**Cold static versus room-temperature agitated storage of human platelet concentrates: metabolites at day 2**

Matched units of pooled buffy-coat platelet concentrate in plasma were stored for 2 days, either refrigerated at 4 °C without agitation or at the standard 22 °C with constant agitation. The two conditions therefore differ in both temperature and agitation. Whole concentrate, including plasma, was extracted and analysed by negative-ion LC-MS.

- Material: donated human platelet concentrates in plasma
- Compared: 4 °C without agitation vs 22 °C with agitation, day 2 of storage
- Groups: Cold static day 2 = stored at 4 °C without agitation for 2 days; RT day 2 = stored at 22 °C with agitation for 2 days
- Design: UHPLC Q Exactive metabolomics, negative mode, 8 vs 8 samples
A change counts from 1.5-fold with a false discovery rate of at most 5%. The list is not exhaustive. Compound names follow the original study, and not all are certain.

Of 68 compounds compared, 1 was higher and none lower in “Cold static day 2” than in “RT day 2”.

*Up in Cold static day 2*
- Inosine | 1.6-fold, 8/8 agree

Inosine, a nucleoside released when adenine nucleotides are broken down, is 1.6-fold higher in the refrigerated units at this early time point.